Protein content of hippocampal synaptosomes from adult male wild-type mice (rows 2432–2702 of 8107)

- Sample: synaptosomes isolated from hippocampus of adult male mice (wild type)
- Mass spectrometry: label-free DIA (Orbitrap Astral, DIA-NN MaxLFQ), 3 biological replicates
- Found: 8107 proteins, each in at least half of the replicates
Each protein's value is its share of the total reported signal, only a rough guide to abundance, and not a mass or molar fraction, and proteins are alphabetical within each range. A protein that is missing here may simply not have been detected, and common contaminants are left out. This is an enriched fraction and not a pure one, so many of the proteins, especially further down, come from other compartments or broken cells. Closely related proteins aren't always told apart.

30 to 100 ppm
- Aaas	usual location: nucleus and nuclear pore complex
- Acot8	usual location: peroxisome
- Afdn	usual location: cell junction and adherens junction
- Agfg1	usual location: nucleus and cytoplasmic vesicle
- Amfr	usual location: endoplasmic reticulum
- Ap3s1	usual location: Golgi and cytoplasmic vesicle membrane
- Arhgef11
- Asphd2	usual location: membrane
- Atp9a	usual location: early endosome membrane and recycling endosome membrane
- Bnip3	usual location: mitochondrion
- Cacng3	usual location: membrane
- Camta2	usual location: nucleus
- Ccdc47	usual location: endoplasmic reticulum and rough endoplasmic reticulum membrane
- Cdh11	usual location: cell membrane
- Cdk14	usual location: cell membrane and cytoplasm
- Clpx	usual location: mitochondrion
- Cntnap4	usual location: presynaptic cell membrane
- Coq7	usual location: mitochondrion
- Cplx1	usual location: cytoplasm and cytosol
- Dctn6	usual location: cytoplasm and cytoskeleton
- Dhcr7	usual location: endoplasmic reticulum
- Diaph1	usual location: cell membrane and cell projection
- Dsp	usual location: cell junction and desmosome
- Eif3e	usual location: cytoplasm and nucleus
- Eif3k	usual location: nucleus and cytoplasm
- Elavl2
- Elfn1	usual location: membrane and cell projection
- Emb	usual location: cell membrane and synapse
- Emd	usual location: nucleus
- Erbin	usual location: cell junction and hemidesmosome
- Fibcd1	usual location: membrane
- Fundc2	usual location: mitochondrion and nucleus
- G6pdx	usual location: cytoplasm and cytosol
- Gga3	usual location: Golgi and endosome membrane
- Golga3	usual location: cytoplasm and Golgi
- Gstm7	usual location: cytoplasm
- Gtf2i	usual location: cytoplasm and nucleus
- Hsd11b1	usual location: endoplasmic reticulum
- Iqgap2
- Lman2	usual location: Golgi
- Lmbrd1	usual location: endoplasmic reticulum and lysosome
- Lnpep	usual location: cell membrane and endomembrane system
- Map1s	usual location: nucleus and cytoplasm
- Map2k2	usual location: cytoplasm and membrane
- Map6d1	usual location: Golgi and cytoplasm
- Map7d1	usual location: cytoplasm and cytoskeleton
- Mpi	usual location: cytoplasm
- Mrpl10	usual location: mitochondrion
- Mrpl12	usual location: mitochondrion
- Nipa1	usual location: cell membrane and early endosome
- Nlgn1	usual location: cell membrane and postsynaptic density
- Pcdhgc3
- Pcif1	usual location: nucleus
- Pgs1	usual location: mitochondrion
- Plxna2	usual location: cell membrane
- Plxnb1	usual location: cell membrane
- Pomgnt2	usual location: endoplasmic reticulum
- Pon2	usual location: membrane
- Ppp1r13b	usual location: cytoplasm and nucleus
- Ppp2cb	usual location: cytoplasm and nucleus
- Prepl	usual location: cytoplasm and cytosol
- Prr36
- Psme2
- Ptprf	usual location: membrane
- Rab11fip5	usual location: cytoplasm and recycling endosome membrane
- Rabggta
- Rap1gap2	usual location: cytoplasm
- Rhot2	usual location: mitochondrion
- Robo2	usual location: membrane
- Rp2	usual location: cell membrane and cell projection
- Rplp2
- Rrbp1	usual location: endoplasmic reticulum
- Rtn4ip1	usual location: mitochondrion
- Sdf2	usual location: secreted
- Sez6l2	usual location: cell membrane and endoplasmic reticulum
- Shroom2	usual location: apical cell membrane and cell junction
- Slc17a6	usual location: cytoplasmic vesicle and secretory vesicle
- Slc8a3	usual location: cell membrane and perikaryon
- Slc9a6	usual location: endosome membrane and recycling endosome membrane
- Snx4	usual location: early endosome and early endosome membrane
- Sorl1	usual location: Golgi and endosome membrane
- Stim1	usual location: cell membrane and endoplasmic reticulum
- Sub1	usual location: nucleus
- Tmem160	usual location: mitochondrion
- Trim9	usual location: cytoplasm and cell projection
- Tubgcp3	usual location: cytoplasm and cytoskeleton
- Ufc1
- Vkorc1l1	usual location: endoplasmic reticulum
- Wdfy3	usual location: nucleus and cytoplasm

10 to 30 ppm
- Abcb10	usual location: mitochondrion
- Abce1	usual location: cytoplasm and mitochondrion
- Abhd17b	usual location: cell membrane and recycling endosome membrane
- Abhd4
- Acsl3	usual location: mitochondrion and peroxisome
- Acta1	usual location: cytoplasm and cytoskeleton
- Adcy1	usual location: membrane and cell membrane
- Adcy5	usual location: cell membrane and cell projection
- Adgrb1	usual location: cell membrane and cell projection
- Adsl
- Agpat5	usual location: endoplasmic reticulum and nucleus
- Akt3	usual location: nucleus and cytoplasm
- Anxa2	usual location: secreted and extracellular space
- Apex1	usual location: nucleus and nucleolus
- Aqp1	usual location: cell membrane
- Arhgap5	usual location: cytoplasm and cell membrane
- Avl9	usual location: recycling endosome and membrane
- Bag5
- Bles03
- Blvra	usual location: cytoplasm and cytosol
- Braf	usual location: nucleus and cytoplasm
- Bzw1
- Cbl	usual location: cytoplasm and cell membrane
- Ccsap	usual location: cytoplasm and cytoskeleton
- Cdh10	usual location: cell membrane
- Cdk5r1	usual location: cell membrane and cell projection
- Cep170	usual location: cytoplasm and cytoskeleton
- Chmp1a	usual location: cytoplasm and endosome membrane
- Clcn4	usual location: early endosome membrane and late endosome membrane
- Coq5	usual location: mitochondrion
- Coro7	usual location: Golgi and cytoplasmic vesicle
- Crkl
- Ctsa	usual location: lysosome
- Cyp2d22
- Cystm1	usual location: membrane
- Dgkq	usual location: cytoplasm and cytosol
- Dgkz	usual location: nucleus and cytoplasm
- Dglucy	usual location: mitochondrion
- Dhx9	usual location: nucleus and nucleoplasm
- Diras1	usual location: cell membrane
- Drg2	usual location: nucleus and cytoplasm
- Dtymk
- Echdc2	usual location: mitochondrion
- Eef1e1	usual location: cytoplasm and nucleus
- Eif1b
- Eif3c	usual location: cytoplasm
- Eif3g	usual location: cytoplasm and nucleus
- Eif3j1	usual location: cytoplasm
- Eif4e2	usual location: cytoplasm and p-body
- Ephx2	usual location: cytoplasm and peroxisome
- Esyt1	usual location: endoplasmic reticulum and cell membrane
- Etf1	usual location: cytoplasm
- Fam98b	usual location: nucleus and cytoplasm
- Fat1
- Fdps	usual location: cytoplasm
- Fermt2	usual location: cytoplasm and cell cortex
- Fibp	usual location: nucleus and endomembrane system
- Fundc1	usual location: mitochondrion
- Gabarapl1	usual location: cytoplasmic vesicle and autophagosome
- Gigyf2
- Glb1	usual location: lysosome
- Gldc	usual location: mitochondrion
- Glrx	usual location: cytoplasm
- Gnal	usual location: cell membrane
- Gng5	usual location: cell membrane
- Gnpda2	usual location: cytoplasm
- Gorasp2	usual location: Golgi and endoplasmic reticulum
- Gusb	usual location: lysosome and endoplasmic reticulum
- Hcfc1	usual location: nucleus and cytoplasm
- Herc2	usual location: cytoplasm and cytoskeleton
- Higd1a	usual location: mitochondrion
- Hnrnpl	usual location: nucleus and nucleoplasm
- Hsdl2	usual location: peroxisome and mitochondrion
- Igsf21	usual location: postsynaptic cell membrane
- Ilvbl	usual location: endoplasmic reticulum
- Impact	usual location: cytoplasm
- Ipo9	usual location: cytoplasm and nucleus
- Iqsec3	usual location: cytoplasm and postsynaptic density
- Isca1	usual location: mitochondrion
- Itfg1	usual location: secreted and membrane
- Itgb8	usual location: cell membrane
- Jph3	usual location: cell membrane and endoplasmic reticulum
- Kcnn2	usual location: membrane and cytoplasm
- Khdrbs1	usual location: nucleus and cytoplasm
- Kif13b
- Kpna4	usual location: cytoplasm and nucleus
- Ldah	usual location: lipid droplet and endoplasmic reticulum
- Lgi3	usual location: secreted and cytoplasmic vesicle
- Lman2l	usual location: endoplasmic reticulum and Golgi
- Lpgat1	usual location: endoplasmic reticulum
- Maco1	usual location: rough endoplasmic reticulum membrane and nucleus
- Mdga1	usual location: cell membrane
- Micos10	usual location: mitochondrion
- Mrpl2	usual location: mitochondrion
- Mrpl27	usual location: mitochondrion
- Mrpl3	usual location: mitochondrion
- Mrpl37	usual location: mitochondrion
- Mrpl46	usual location: mitochondrion
- Mrps33	usual location: mitochondrion
- Mtmr12	usual location: cytoplasm and sarcoplasmic reticulum
- Mtmr2	usual location: cytoplasm and early endosome membrane
- Mtmr9	usual location: cytoplasm and cell projection
- Nacad	usual location: cytoplasm and nucleus
- Nav1	usual location: cytoplasm and cytoskeleton
- Ndufb2	usual location: mitochondrion
- Nit1	usual location: mitochondrion and cytoplasm
- Nln	usual location: mitochondrion and cytoplasm
- Nploc4	usual location: cytoplasm and cytosol
- Ntng1	usual location: cell membrane
- Nudcd3
- Ophn1	usual location: postsynapse and presynapse
- Oscp1	usual location: basal cell membrane
- Pcdhga12
- Pgap1	usual location: endoplasmic reticulum
- Pigs	usual location: endoplasmic reticulum
- Pigt	usual location: endoplasmic reticulum
- Pisd	usual location: mitochondrion and cytoplasm
- Plbd2	usual location: lysosome
- Plcg1	usual location: cell projection and lamellipodium
- Plekha6
- Plxnc1	usual location: membrane
- Ppp1r21	usual location: early endosome
- Pptc7	usual location: mitochondrion
- Prune1	usual location: cytoplasm and nucleus
- Prune2	usual location: cytoplasm
- Pspc1	usual location: nucleus and nucleolus
- Ptdss1	usual location: endoplasmic reticulum
- Ptgr2	usual location: cytoplasm
- Ptk2	usual location: cell junction and focal adhesion
- Qrich1	usual location: nucleus and cytoplasm
- Rabl6	usual location: nucleus and cytoplasm
- Ralb	usual location: cell membrane and midbody
- Rars2	usual location: mitochondrion
- Rnf11	usual location: early endosome and recycling endosome
- Scfd1	usual location: cytoplasm and endoplasmic reticulum
- Sec11c	usual location: endoplasmic reticulum
- Sel1l	usual location: endoplasmic reticulum
- Selenbp1	usual location: nucleus and cytoplasm
- Selenoi	usual location: endoplasmic reticulum
- Sgtb
- Sh3gl3	usual location: cytoplasm and early endosome membrane
- Sh3pxd2a	usual location: cytoplasm and cell projection
- Shisa4	usual location: membrane
- Slc22a23	usual location: membrane
- Slc25a36	usual location: mitochondrion
- Slc2a13	usual location: cell membrane
- Slc39a12	usual location: membrane
- Slc4a8	usual location: cell membrane and apical cell membrane
- Snx5	usual location: endosome and early endosome
- Snx6	usual location: early endosome membrane and cytoplasmic vesicle
- Sorbs1	usual location: cell junction and adherens junction
- Sorcs3	usual location: cell membrane and synaptic cell membrane
- Sord	usual location: mitochondrion and cell projection
- Strip1	usual location: cytoplasm
- Stub1	usual location: cytoplasm and nucleus
- Surf4	usual location: endoplasmic reticulum and Golgi
- Taco1	usual location: mitochondrion
- Tanc1	usual location: postsynaptic density
- Taok1	usual location: cytoplasm
- Tenm2	usual location: cell membrane and presynaptic cell membrane
- Tln1	usual location: cell projection and ruffle membrane
- Tmeff1	usual location: cell membrane
- Tmem143	usual location: membrane
- Tmem177	usual location: mitochondrion
- Tmx1	usual location: endoplasmic reticulum and mitochondrion
- Tnpo3	usual location: nucleus and cytoplasm
- Tomm34	usual location: cytoplasm and mitochondrion
- Tsc22d4	usual location: nucleus and cytoplasm
- Uba3
- Uba6
- Ubap2l	usual location: nucleus and chromosome
- Ubxn1	usual location: cytoplasm
- Ubxn2b	usual location: nucleus and cytoplasm
- Vps13c	usual location: mitochondrion and lipid droplet
- Vps16	usual location: late endosome membrane and lysosome
- Vps28	usual location: cell membrane and late endosome membrane
- Vps4a	usual location: late endosome membrane and midbody
- Wdr48	usual location: nucleus and cytoplasm
- Wdr82	usual location: nucleus and chromosome
- Wipi2	usual location: preautophagosomal structure membrane
- Yars2	usual location: mitochondrion
- Ythdf3	usual location: cytoplasm and cytosol